## Phi77 ORF045-like protein (SAUSA300_1937) in Staphylococcus aureus

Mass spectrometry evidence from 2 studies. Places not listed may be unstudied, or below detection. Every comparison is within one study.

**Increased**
  6 µM L15 (5 h) vs DMSO, in Staphylococcus aureus USA300 Lac (JE2) cells: 13-fold (n=4)

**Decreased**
  16 h vs 3 h of growth, in cells of Staphylococcus aureus USA300 LAC grown in TSB: 2-fold (n=4)
  16 h vs 3 h of growth, in secreted proteins from Staphylococcus aureus USA300 LAC cultures grown in TSB: 4.9-fold (n=4)